**Senp3 SUMO specific peptidase 3, Rattus norvegicus**

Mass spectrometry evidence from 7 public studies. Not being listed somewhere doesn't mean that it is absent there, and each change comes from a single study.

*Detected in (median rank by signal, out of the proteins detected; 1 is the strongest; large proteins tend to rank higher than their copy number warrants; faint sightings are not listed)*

  spermatocytes | no. 2300 of 4300 (1 study)
  spermatids | no. 2500 of 4200 (1 study)
  INS-1E cells | no. 3900 of 10000 (1 study)
  heart primordium | no. 3600 of 7200 (1 study)
  Sertoli cells | no. 2900 of 4400 (1 study)
  primitive heart tube | no. 3900 of 7100 (1 study)
  cultured neuronal cells | no. 4100 of 6300 (1 study)
  bone marrow mesenchymal stromal cells | no. 4500 of 7300 (1 study)

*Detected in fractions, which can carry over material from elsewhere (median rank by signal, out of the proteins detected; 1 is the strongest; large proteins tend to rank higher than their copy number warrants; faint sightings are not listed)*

  INS-1E cells, nucleus | no. 950 of 9300 (1 study)
  L6 myoblasts, membranes | no. 1600 of 6200 (1 study)
  INS-1E cells, membranes | no. 2800 of 9300 (1 study)

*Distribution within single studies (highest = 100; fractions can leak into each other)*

  fractions of INS-1E cells: nucleus 100, membranes 14, whole 10, cytoplasm 2

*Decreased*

  liver microsomal fraction of adult male Wistar rats; morphine (10 mg/kg daily, 10 days) vs saline control: 2.1× (n=3)

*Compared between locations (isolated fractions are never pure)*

  Rattus norvegicus INS-1E cells; cytoplasm vs total lysate: 6× lower (n=3)
  Rattus norvegicus INS-1E cells; nucleus vs total lysate: 9.5× higher (n=3)